THSD7A Thrombospondin type-1 domain-containing protein 7A in Homo sapiens

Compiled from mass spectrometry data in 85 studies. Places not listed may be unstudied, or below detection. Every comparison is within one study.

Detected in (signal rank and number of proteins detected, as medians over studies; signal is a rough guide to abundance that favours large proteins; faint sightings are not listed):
- iPSC-derived neural cells  rank 280 of 8300 (1 study)
- iPSC-derived neuronal cells  rank 570 of 7600 (1 study)
- inner limiting membrane  rank 200 of 670 (1 study)
- epiretinal membrane  rank 410 of 1200 (1 study)
- brain organoids (Homo sapiens with Oropouche virus)  rank 920 of 5200 (1 study)
- glomerulus  rank 630 of 1800 (4 studies, 440 to 1300)
- iris  rank 1300 of 2800 (1 study)
- glomeruli  rank 960 of 1600 (3 studies, 420 to 1500)
- midbrain organoids  rank 2100 of 6300 (1 study)
- kidney organoids  rank 1600 of 3800 (2 studies, 1600 to 1700)
- pluripotent stem cell-derived neurons  rank 1700 of 4100 (1 study)
- iPSC-derived dopaminergic neurons  rank 2500 of 8800 (1 study)
- A549-hACE2 cells  rank 2500 of 6700 (1 study)
- A549-hACE2 cells (Homo sapiens with Severe acute respiratory syndrome coronavirus 2)  rank 2700 of 6700 (1 study)
- frontal lobe  rank 1900 of 3000 (1 study)
- iPSC-derived neurons  rank 2900 of 6900 (5 studies, 970 to 5400)
- kidney cortex  rank 2800 of 6200 (1 study)
- iPSC-derived cardioids  rank 2400 of 4600 (1 study)
- motor cortex  rank 2000 of 3000 (1 study)
- SH-SY5Y cells  rank 3000 of 7100 (7 studies, 650 to 5000)
- induced neurons  rank 3000 of 6900 (4 studies, 1800 to 3900)
- 3D bone model  rank 2100 of 3300 (1 study)
- cortical organoids  rank 2700 of 5500 (2 studies, 2200 to 3200)
- cerebral organoids  rank 3100 of 6800 (5 studies, 2400 to 3900)
- KCNR cells  rank 3500 of 8700 (1 study)
- medulloblastoma  rank 3400 of 7700 (2 studies, 3100 to 3800)
- kidney tubulointerstitium  rank 3200 of 6800 (1 study)
- prefrontal cortex  rank 3800 of 8500 (1 study)
- MNT-1 cells  rank 3100 of 5800 (2 studies, 2300 to 4000)
- A549 cells (Homo sapiens with Simian adenovirus Y25 with Severe acute respiratory syndrome coronavirus 2)  rank 3300 of 6400 (1 study)
- medulloblastoma tumor  rank 3800 of 8300 (1 study)
- SK-N-BE(2) cells  rank 3400 of 6600 (2 studies, 2900 to 3900)
- Ishikawa cells  rank 3600 of 6800 (1 study)
- hippocampal graft (Homo sapiens with Mus musculus)  rank 3900 of 7600 (1 study)
- white matter  rank 3800 of 6900 (1 study)
- MAST109 cells  rank 4400 of 8700 (1 study)
- NCI-H2030 cells  rank 3800 of 6200 (1 study)
- Mast97 cells  rank 4600 of 8700 (1 study)
- endothelial colony forming cells  rank 4600 of 8300 (1 study)
- iPSC-derived midbrain dopaminergic neurons  rank 4200 of 6800 (2 studies, 3300 to 5000)
- lentoid bodies  rank 4800 of 8700 (1 study)
- thoracic aorta  rank 4400 of 6800 (1 study)
- A549 cells (Homo sapiens with Influenza A virus)  rank 4900 of 8600 (1 study)
- TT cells  rank 5100 of 8100 (1 study)
- cardiac endothelial cells  rank 5400 of 8400 (1 study)
- ovarian tumor  rank 6300 of 8900 (1 study)

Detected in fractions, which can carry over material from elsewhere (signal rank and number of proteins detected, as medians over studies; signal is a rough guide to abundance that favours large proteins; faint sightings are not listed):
- MDA-MB-231 cells, mitochondria  rank 130 of 2100 (1 study)
- cerebral organoids, extracellular vesicles  rank 120 of 1300 (1 study)
- T47D cells, mitochondria  rank 170 of 2100 (1 study)
- MCF-12F cells, mitochondria  rank 280 of 2100 (1 study)
- SH-SY5Y cells, cell surface  rank 330 of 2300 (1 study)
- SH-SY5Y cells, plasma membrane  rank 790 of 4600 (1 study)
- glomerulus, cellular fraction  rank 640 of 2300 (1 study)
- NBL-S cells, plasma membrane  rank 1000 of 4800 (1 study)
- NLF cells, plasma membrane  rank 1200 of 4300 (1 study)
- neuroblastoma xenograft, plasma membrane  rank 1200 of 4300 (1 study)

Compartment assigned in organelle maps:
- plasma membrane  iNeurons, A549 cells

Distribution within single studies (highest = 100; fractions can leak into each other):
- REH cells cell surface 100
- ALL-PO cells 100, HAL-01 cells 49, NALM-16 cells 40, REH cells 22, down to HPB-ALL cells 7

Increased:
- human cerebral organoids derived from stem cells; day 25 vs day 0 of differentiation: 2.9× (n=4)
- human cerebral organoids derived from stem cells; day 43 vs day 0 of differentiation: 4.8× (n=4)
- human cerebral organoids derived from stem cells; day 70 vs day 0 of differentiation: 5.4× (n=4)
- human cerebral organoids derived from stem cells; day 120 vs day 0 of differentiation: 4.3× (n=4)
- 10-week cortical organoids differentiated from human induced pluripotent stem cells vs human induced pluripotent stem cells (UCLiOO017-A-1 line); cortical organoids (IDMA medium) vs undifferentiated iPSCs: quantified only in IDMA organoid (n=3)
- 10-week cortical organoids differentiated from human induced pluripotent stem cells vs human induced pluripotent stem cells (UCLiOO017-A-1 line); cortical organoids (BrainPhys medium) vs undifferentiated iPSCs: quantified only in BrainPhys organoid (n=3)
- human neural stem cells differentiated in culture for 14 days vs human neural stem cells in culture; 14 days of differentiation (PBS) vs undifferentiated: 2.6× (n=3)
- induced hepatocytes differentiated from human iPSCs in culture vs human induced pluripotent stem cells; induced hepatocytes vs iPSCs, both control: quantified only in iHep control (n=5)
- human hiPSC-derived Ngn2-induced neurons vs human hiPSCs; Ngn2-induced neurons (18 days) vs hiPSCs: 34× (n=2)
- H9 human embryonic stem cells differentiating into induced neurons by NGN2 induction; day 2 vs day 0 of neuronal differentiation: 2.2× (n=2)
- H9 human embryonic stem cells differentiating into induced neurons by NGN2 induction; day 4 vs day 0 of neuronal differentiation: 3.7× (n=2)
- H9 human embryonic stem cells differentiating into induced neurons by NGN2 induction; day 6 vs day 0 of neuronal differentiation: 5.8× (n=2)
- H9 human embryonic stem cells differentiating into induced neurons by NGN2 induction; day 8 vs day 0 of neuronal differentiation: 3.7× (n=2); this study has 2 more such comparisons
- human iPSC-derived NGN2-induced glial-free excitatory neurons (igNeurons) differentiated from iPSCs; 9 days of differentiation vs undifferentiated iPSCs: quantified only in Day 9 (n=3)
- human iPSC-derived NGN2-induced glial-free excitatory neurons (igNeurons) differentiated from iPSCs; day 40 neurons vs undifferentiated iPSCs: quantified only in Day 40 (n=3)
- human iPSC-derived cells carrying doxycycline-inducible NGN2, cultured feeder-free; day 7 of neuronal induction vs undifferentiated iPSCs: quantified only in Day 7 neurons (n=3)
- human iPSC-derived cells carrying doxycycline-inducible NGN2, cultured feeder-free; day 14 of neuronal induction vs undifferentiated iPSCs: quantified only in Day 14 neurons (n=3)
- human KOLF2.1J iPSCs differentiated into neurons in culture; day 3 of neuronal differentiation vs undifferentiated iPSCs: 11× (n=5)
- human KOLF2.1J iPSCs differentiated into neurons in culture; day 7 of neuronal differentiation vs undifferentiated iPSCs: 100× (n=5)
- human KOLF2.1J iPSCs differentiated into neurons in culture; day 10 of neuronal differentiation vs undifferentiated iPSCs: 92× (n=5)
- human KOLF2.1J iPSCs differentiated into neurons in culture; day 14 of neuronal differentiation vs undifferentiated iPSCs: 93× (n=5); this study has 2 more such comparisons
- human NGN3-inducible iPSC-derived neurons (NGN3m line) differentiated in culture; day 5 vs day 0 of doxycycline-induced NGN3 differentiation: quantified only in Day 5 (n=3)
- human NGN3-inducible iPSC-derived neurons (NGN3m line) differentiated in culture; day 5 vs day 3 of doxycycline-induced NGN3 differentiation: 48× (n=3)
- human PANC-1 pancreatic cancer cells; RMC-7977 (168 h) vs DMSO: 3.8× (n=3)
- human SH-SY5Y neuroblastoma cells; retinoic acid in 10% FBS for 6 days vs undifferentiated: 1.5× (n=3)
- human SH-SY5Y neuroblastoma cells; retinoic acid then retinoic acid plus TPA in 10% FBS for 6 days vs undifferentiated: 2.1× (n=3)
- intact dorsal forebrain-enriched telencephalic organoids grown from human H9 embryonic stem cells; day 60 vs day 40: 1.6× (n=3)

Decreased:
- human A549 lung adenocarcinoma cells; bleomycin (60 ug/mL, 72 h) vs DMSO control: 1.5× (n=5)
- kidney organoids differentiated from human induced pluripotent stem cells; day 34 vs day 22 of differentiation: 29× (n=3)
- early-stage non-small cell lung cancer tumours; large cell carcinoma vs adenocarcinoma: 1.3× (n=22)
- early-stage non-small cell lung cancer tumours; large cell neuroendocrine carcinoma vs adenocarcinoma: 1.4× (n=10)
- human SK-N-BE2 neuroblastoma cells; VZV infection (48 h) vs uninfected: 2.4× (n=12)
- intact dorsal forebrain-enriched telencephalic organoids grown from human H9 embryonic stem cells; day 120 vs day 90: 1.3× (n=3)

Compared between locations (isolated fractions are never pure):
- Homo sapiens A549 cells; late vs early endosomes, infected without amphotericin B: 1.9× lower (n=3)
- cortical brain tissue of healthy adult humans; isolated cerebral vessels vs bulk cortical tissue: 3.2× higher (n=4)